ITIH4 (Inter-alpha-trypsin inhibitor heavy chain 4), Canis lupus [H9GWY3]

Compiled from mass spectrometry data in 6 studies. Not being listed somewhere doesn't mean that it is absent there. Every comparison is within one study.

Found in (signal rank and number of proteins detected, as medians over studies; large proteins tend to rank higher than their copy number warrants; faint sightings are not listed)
  cerebrospinal fluid	no. 91 of 1000 (1 study)
  blood plasma	no. 51 of 220 (1 study)
  mammary tumor	no. 740 of 2000 (1 study)

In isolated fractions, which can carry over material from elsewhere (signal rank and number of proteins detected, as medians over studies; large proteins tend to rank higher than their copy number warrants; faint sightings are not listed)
  blood serum, depleted of abundant proteins	no. 7 of 370 (1 study)
  cerebrospinal fluid, SEC fraction 5	no. 89 of 1200 (1 study)
  cerebrospinal fluid, depleted of abundant proteins	no. 120 of 1100 (1 study)
  cerebrospinal fluid, extracellular vesicles	no. 160 of 1300 (1 study)
  cerebrospinal fluid, SEC fraction 4	no. 190 of 1100 (1 study)

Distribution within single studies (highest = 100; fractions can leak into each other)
  fractions of cerebrospinal fluid: whole 100, SEC fraction 5 90, depleted of abundant proteins 59, extracellular vesicles 37, down to SEC fraction 4 25

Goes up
  serum of client-owned dogs; MMVD stage C vs healthy: 1.5x (n=12)
  serum of domestic dogs; uncomplicated babesiosis vs healthy: 1.9x (n=18)
  serum of domestic dogs; complicated babesiosis vs healthy: 2.7x (n=14)

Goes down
  albumin-depleted serum of dogs with precursor-targeted immune-mediated anemia; after splenectomy vs before splenectomy: 4.4x (n=4)

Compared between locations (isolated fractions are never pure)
  pooled cerebrospinal fluid from dogs; SEC fraction 3 (EV-enriched) vs intact CSF: 2.4x lower (n=3)
  pooled cerebrospinal fluid from dogs; SEC fraction 3 vs SEC fraction 5: 2.2x lower (n=3)